**LOC542525 (Chitinase chem5), Zea mays**

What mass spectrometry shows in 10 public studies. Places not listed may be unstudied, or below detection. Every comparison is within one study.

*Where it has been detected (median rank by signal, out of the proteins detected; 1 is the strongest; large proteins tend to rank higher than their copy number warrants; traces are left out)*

* leaf (Zea mays with Bipolaris maydis) [no. 140 of 680 (1 study)]
* leaf [no. 350 of 1500 (3 studies, 110 to 600)]
* root [no. 300 of 1000 (5 studies, 67 to 690)]
* root (Zea mays with Herbaspirillum seropedicae) [no. 520 of 1000 (1 study)]

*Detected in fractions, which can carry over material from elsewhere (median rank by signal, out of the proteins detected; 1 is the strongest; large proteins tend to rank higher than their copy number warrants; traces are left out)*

* root apoplast, apoplastic fluid [no. 110 of 1200 (1 study)]
* leaf, depleted of abundant proteins [no. 520 of 2100 (1 study)]

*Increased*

* live vs autoclaved Andropogon inoculum, both under drought [roots of greenhouse-grown maize plants inoculated with Andropogon virginicus soil rhizobiota]: 2-fold (n=3)

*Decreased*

* PEG osmotic stress vs control in tolerant line [leaves of popcorn maize seedlings of the osmotic-tolerant inbred line 1824-2]: 10-fold (n=3)
* PEG osmotic stress vs control in sensitive line [leaves of popcorn maize seedlings of the osmotic-sensitive inbred line 1877-3]: 21-fold (n=3)
* Herbaspirillum seropedicae HRC54 inoculation vs uninoculated [roots of maize seedlings (var. Dekalb 7815) grown in CaCl2 solution]: 2.1-fold (n=3)